PP_2907 DNA-binding response regulator in Pseudomonas putida

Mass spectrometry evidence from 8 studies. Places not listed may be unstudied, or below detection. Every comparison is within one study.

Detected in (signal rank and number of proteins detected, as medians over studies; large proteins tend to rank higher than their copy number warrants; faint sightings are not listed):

cultured cells  rank 780 of 2100 (8 studies, middle half 510 to 1200)

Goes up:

24 h vs 8 h in deepwell plates [Pseudomonas putida KT2440 engineered strain 2595]: 2.8× (n=3)
48 h vs 8 h in tubes [Pseudomonas putida KT2440 engineered strain 2595]: 13× (n=3)

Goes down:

CRISPRi of PP_0812, PP_0815 vs control strain [Pseudomonas putida KT2440 isoprenol-producing CRISPRi strains]: 2.7× (n=3)
CRISPRi of PP_0812, PP_1769 vs control strain [Pseudomonas putida KT2440 isoprenol-producing CRISPRi strains]: 2.6× (n=3)
CRISPRi of PP_0812, PP_4189 vs control strain [Pseudomonas putida KT2440 isoprenol-producing CRISPRi strains]: 2.4× (n=3)
CRISPRi of PP_0813, PP_0814, PP_1769 vs control strain [Pseudomonas putida KT2440 isoprenol-producing CRISPRi strains]: 3.1× (n=3)
CRISPRi PP_0368+PP_0528+PP_0812 vs control strain [Pseudomonas putida KT2440 CRISPRi strains engineered for isoprenol production]: 1.7× (n=3)
CRISPRi PP_0368+PP_0751+PP_0812+PP_0815 vs control strain [Pseudomonas putida KT2440 CRISPRi strains engineered for isoprenol production]: 1.7× (n=3)
CRISPRi PP_0368+PP_0812+PP_0813+PP_0815 vs control strain [Pseudomonas putida KT2440 CRISPRi strains engineered for isoprenol production]: 1.9× (n=3)
CRISPRi PP_0368+PP_0812+PP_0815+PP_2136 vs control strain [Pseudomonas putida KT2440 CRISPRi strains engineered for isoprenol production]: 2.1× (n=3); this study has 3 more such comparisons
CRISPRi array targeting PP_0368, PP_0528, PP_0751, PP_0815 vs control strain [Pseudomonas putida KT2440 engineered strains for isoprenol production]: 1.7× (n=3)
0.5 uM PQQ vs DMSO, start-phase culture [Pseudomonas putida KT2440 cells]: 1.9× (n=4)
50 uM PQQ vs DMSO, start-phase culture [Pseudomonas putida KT2440 cells]: 1.7× (n=4)